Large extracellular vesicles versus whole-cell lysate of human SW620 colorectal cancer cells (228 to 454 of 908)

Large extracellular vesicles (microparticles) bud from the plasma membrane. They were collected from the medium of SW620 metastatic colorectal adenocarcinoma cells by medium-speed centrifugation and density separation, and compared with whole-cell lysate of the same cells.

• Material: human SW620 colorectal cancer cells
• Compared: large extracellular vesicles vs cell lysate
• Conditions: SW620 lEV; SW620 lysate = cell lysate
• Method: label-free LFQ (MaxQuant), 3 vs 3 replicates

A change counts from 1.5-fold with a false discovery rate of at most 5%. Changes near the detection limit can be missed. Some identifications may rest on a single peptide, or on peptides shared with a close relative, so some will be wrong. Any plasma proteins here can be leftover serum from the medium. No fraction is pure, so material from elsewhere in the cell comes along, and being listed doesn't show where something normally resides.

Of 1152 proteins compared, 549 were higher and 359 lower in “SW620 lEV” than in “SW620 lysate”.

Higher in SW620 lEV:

| gene | fold change | replicates agreeing | q |
| --- | --- | --- | --- |
| PTK7 | 13× | 3/3 | 2e-06 |
| ATP1B3 | 13× | 3/3 | 3e-07 |
| ACTR2 | 13× | 3/3 | 6e-08 |
| ATP1A1 | 13× | 3/3 | 2e-07 |
| ARPC1B | 13× | 3/3 | 2e-07 |
| CTNNA1 | 12× | 3/3 | 4e-07 |
| RHOG | 12× | 3/3 | 4e-06 |
| GIPC1 | 12× | 3/3 | 0.0001 |
| CLIC4 | 12× | 3/3 | 1e-06 |
| DOCK6 | 11× | 3/3 | 2e-05 |
| JUP | 11× | 3/3 | 2e-07 |
| S100A16 | 11× | 3/3 | 5e-06 |
| MISP | 10× | 3/3 | 1e-05 |
| S100A10 | 10× | 3/3 | 9e-08 |
| TNKS1BP1 | 10× | 3/3 | 0.001 |
| ACTN4 | 10× | 3/3 | 8e-08 |
| ACTN1 | 10× | 3/3 | 9e-08 |
| MSN | 10× | 3/3 | 3e-07 |
| SLC3A2 | 10× | 3/3 | 2e-07 |
| PKP2 | 9.9× | 3/3 | 0.0006 |
| ARPC2 | 9.9× | 3/3 | 6e-08 |
| FLOT1 | 9.8× | 3/3 | 7e-07 |
| RAP1B | 9.8× | 3/3 | 1e-07 |
| VIL1 | 9.8× | 3/3 | 1e-07 |
| PDCD10 | 9.7× | 3/3 | 2e-07 |
| LCP1 | 9.6× | 3/3 | 5e-08 |
| DNAJC5 | 9.5× | 3/3 | 3e-06 |
| PALS2 | 9.4× | 3/3 | 2e-05 |
| SLC1A5 | 9.4× | 3/3 | 2e-07 |
| EPB41 | 9.2× | 3/3 | 3e-05 |
| ARPC4-TTLL3 | 9.1× | 3/3 | 3e-07 |
| ARPC5 | 9.1× | 3/3 | 2e-07 |
| CORO1C | 9.1× | 3/3 | 1e-07 |
| AIDA | 9.1× | 3/3 | 4e-05 |
| PHYHIPL | 9× | 3/3 | 2e-06 |
| PARVA | 9× | 3/3 | 3e-05 |
| SLC12A2 | 8.8× | 3/3 | 4e-05 |
| DNM2 | 8.8× | 3/3 | 1e-05 |
| CRABP2 | 8.4× | 3/3 | 8e-06 |
| STX3 | 8.4× | 3/3 | 2e-05 |
| RSU1 | 8.2× | 3/3 | 8e-06 |
| SEPTIN2 | 8.1× | 3/3 | 3e-07 |
| ACTG1 | 8.1× | 3/3 | 4e-07 |
| ARPC3 | 7.9× | 3/3 | 1e-07 |
| RAB22A | 7.7× | 3/3 | 9e-06 |
| ACTC1 | 7.4× | 3/3 | 4e-06 |
| LIN7C | 7.3× | 3/3 | 6e-07 |
| CSRP1 | 7.3× | 3/3 | 6e-06 |
| VASP | 7.3× | 3/3 | 3e-06 |
| CNN3 | 7.2× | 3/3 | 0.0004 |
| RAC1 | 7.1× | 3/3 | 2e-07 |
| WDR1 | 7× | 3/3 | 2e-07 |
| MYADM | 7× | 3/3 | 1e-05 |
| ACAT2 | 6.8× | 3/3 | 5e-06 |
| EPB41L2 | 6.7× | 3/3 | 2e-06 |
| RDX | 6.7× | 3/3 | 6e-07 |
| BSG | 6.6× | 3/3 | 2e-07 |
| EPS8L3 | 6.6× | 3/3 | 2e-05 |
| STK24 | 6.6× | 3/3 | 0.0001 |
| SLC7A5 | 6.4× | 3/3 | 6e-07 |
| LASP1 | 6.4× | 3/3 | 1e-06 |
| SLC29A1 | 6.3× | 3/3 | 0.0001 |
| PLS3 | 6.2× | 3/3 | 2e-07 |
| CLIC1 | 6.1× | 3/3 | 6e-08 |
| CDC42 | 6× | 3/3 | 1e-07 |
| FLNB | 5.9× | 3/3 | 3e-06 |
| GCHFR | 5.9× | 3/3 | 2e-05 |
| CAPZA1 | 5.8× | 3/3 | 8e-08 |
| MYH10 | 5.8× | 3/3 | 4e-07 |
| ANXA2 | 5.7× | 3/3 | 2e-07 |
| NRAS | 5.7× | 3/3 | 2e-05 |
| TWF2 | 5.7× | 3/3 | 2e-07 |
| TJP1 | 5.6× | 3/3 | 3e-05 |
| STK10 | 5.5× | 3/3 | 0.002 |
| CAPG | 5.4× | 3/3 | 3e-06 |
| TSG101 | 5.4× | 3/3 | 6e-06 |

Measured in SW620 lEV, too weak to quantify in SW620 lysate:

| gene name | replicates detected |
| --- | --- |
| TPM2 | 3/3 |
| EPB41L5 | 3/3 |
| DCBLD2 | 3/3 |
| ACY1 | 3/3 |
| SLC38A5 | 3/3 |
| ROBO1 | 3/3 |
| CCNY | 3/3 |
| SLC1A4 | 3/3 |
| L1CAM | 3/3 |
| PLXNA1 | 3/3 |
| PLAUR | 3/3 |
| DNASE1L1 | 3/3 |
| S100A14 | 3/3 |
| CD44 | 3/3 |
| FAM234A | 3/3 |
| EEPD1 | 3/3 |
| RICTOR | 3/3 |
| MUC13 | 3/3 |
| SNTB1 | 3/3 |
| NHSL3 | 3/3 |
| RHOC | 3/3 |
| PLXNB1 | 3/3 |
| PLCD1 | 3/3 |
| CLDND1 | 3/3 |
| SLC5A6 | 3/3 |
| GDI1 | 3/3 |
| TRIM29 | 3/3 |
| OCLN | 3/3 |
| MPZL2 | 3/3 |
| TMEM30A | 3/3 |
| MST1R | 3/3 |
| CXADR | 3/3 |
| CSNK1G3 | 3/3 |
| FMNL1 | 3/3 |
| FOLR1 | 3/3 |
| GNAI1 | 3/3 |
| LRRC1 | 3/3 |
| CORO7 | 3/3 |
| PDZD11 | 3/3 |
| ADGRG1 | 3/3 |
| DOCK9 | 3/3 |
| CUL5 | 3/3 |
| CDH13 | 3/3 |
| ARRDC1 | 3/3 |
| NPTN | 3/3 |
| SRGAP2 | 3/3 |
| SPN | 3/3 |
| TAOK1 | 3/3 |
| SYPL1 | 3/3 |
| FGD5 | 3/3 |
| TBC1D10B | 3/3 |
| OSTF1 | 3/3 |
| SRC | 3/3 |
| MINK1 | 3/3 |
| PPP1CC | 3/3 |
| SH3BP4 | 3/3 |
| CLIC5 | 3/3 |
| SHKBP1 | 3/3 |
| CTDSP1 | 3/3 |
| ESPN | 3/3 |
| IGF1R | 3/3 |
| ACSS2 | 3/3 |
| CD4 | 3/3 |
| PRKCA | 3/3 |
| PRAG1 | 3/3 |
| MTMR1 | 3/3 |
| DNM1 | 3/3 |
| LLGL1 | 3/3 |
| IQGAP3 | 3/3 |
| EXOC4 | 3/3 |
| FXYD6 | 3/3 |
| SLC44A2 | 3/3 |
| CD2AP | 3/3 |
| STXBP1 | 3/3 |
| ATP2B1 | 3/3 |
| SLC7A6 | 3/3 |

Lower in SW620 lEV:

| gene | fold change | replicates agreeing | q |
| --- | --- | --- | --- |
| HYOU1 | 13× | 3/3 | 3e-05 |
| HNRNPK | 13× | 3/3 | 4e-07 |
| CS | 13× | 3/3 | 4e-07 |
| RPS10 | 13× | 3/3 | 3e-06 |
| RPL28 | 12× | 2/2 | 6e-06 |
| EIF3L | 12× | 2/2 | 0.004 |
| RPL13 | 12× | 3/3 | 6e-06 |
| RPL15 | 11× | 3/3 | 5e-06 |
| VDAC1 | 11× | 2/2 | 8e-07 |
| RECQL | 11× | 2/2 | 0.002 |
| PTBP1 | 11× | 3/3 | 6e-08 |
| TOMM34 | 11× | 2/2 | 1e-05 |
| HNRNPA2B1 | 11× | 3/3 | 1e-07 |
| DDX1 | 10× | 3/3 | 0.0006 |
| RPS23 | 9.5× | 3/3 | 1e-06 |
| RPL36 | 9.2× | 3/3 | 4e-05 |
| TALDO1 | 9.1× | 3/3 | 0.0001 |
| RPL8 | 8.9× | 3/3 | 4e-06 |
| KRT19 | 8.9× | 3/3 | 5e-07 |
| RPL27A | 8.8× | 2/2 | 7e-05 |
| TUFM | 8.5× | 3/3 | 0.0005 |
| RPS5 | 8.4× | 3/3 | 5e-07 |
| RPL7A | 8.2× | 3/3 | 2e-07 |
| NACA | 8.2× | 3/3 | 5e-05 |
| RPL35A | 8.2× | 3/3 | 7e-05 |
| ETFB | 8× | 3/3 | 7e-06 |
| RPS14 | 8× | 3/3 | 3e-06 |
| PCNA | 8× | 3/3 | 1e-07 |
| HNRNPD | 8× | 3/3 | 3e-07 |
| RPL30 | 7.9× | 3/3 | 2e-06 |
| EIF3F | 7.8× | 3/3 | 3e-06 |
| APEX1 | 7.8× | 2/2 | 0.002 |
| CSDE1 | 7.8× | 3/3 | 3e-05 |
| SERPINH1 | 7.7× | 3/3 | 0.002 |
| RPL19 | 7.5× | 3/3 | 2e-06 |
| RPS17 | 7.5× | 3/3 | 3e-05 |
| LRRC59 | 7.3× | 3/3 | 0.0002 |
| COPB1 | 7.3× | 3/3 | 7e-05 |
| HNRNPA1 | 7.3× | 3/3 | 8e-07 |
| YBX1 | 7.1× | 3/3 | 4e-07 |
| PDIA4 | 7.1× | 3/3 | 1e-06 |
| PSMD12 | 7.1× | 3/3 | 0.0008 |
| EIF3B | 6.9× | 3/3 | 1e-05 |
| RPS11 | 6.6× | 3/3 | 7e-07 |
| RPL13A | 6.6× | 3/3 | 4e-07 |
| RPS27 | 6.6× | 2/2 | 4e-05 |
| GOT2 | 6.5× | 3/3 | 1e-05 |
| RPL5 | 6.5× | 3/3 | 2e-06 |
| HNRNPDL | 6.4× | 2/2 | 0.0002 |
| RPL7 | 6.4× | 3/3 | 1e-07 |
| RPL21 | 6.4× | 3/3 | 1e-06 |
| ARCN1 | 6.4× | 3/3 | 0.003 |
| DDX6 | 6.4× | 3/3 | 2e-05 |
| RPL9 | 6.2× | 3/3 | 5e-07 |
| RPS25 | 6.2× | 3/3 | 0.0002 |
| RPL18A | 6.2× | 3/3 | 2e-06 |
| PSMD1 | 6.1× | 3/3 | 4e-05 |
| RPL22 | 6.1× | 2/2 | 8e-06 |
| SYNCRIP | 6.1× | 3/3 | 3e-07 |
| RPL23 | 6× | 3/3 | 9e-07 |
| RPS4X | 5.9× | 3/3 | 2e-07 |
| KARS1 | 5.9× | 3/3 | 3e-07 |
| TPR | 5.9× | 2/2 | 0.0004 |
| EIF2S1 | 5.9× | 2/2 | 2e-05 |
| TMEM33 | 5.8× | 3/3 | 8e-06 |
| ATP2A2 | 5.7× | 3/3 | 2e-05 |
| RPLP1 | 5.7× | 2/2 | 2e-05 |
| IGF2BP1 | 5.7× | 2/2 | 7e-05 |
| EIF1AX | 5.7× | 2/2 | 2e-05 |
| RPS19 | 5.7× | 3/3 | 3e-06 |
| RPL18 | 5.6× | 3/3 | 1e-06 |
| FARSB | 5.6× | 3/3 | 1e-05 |
| RPS15A | 5.6× | 3/3 | 2e-06 |
| RPS8 | 5.6× | 3/3 | 2e-07 |
| RPS6 | 5.4× | 3/3 | 5e-06 |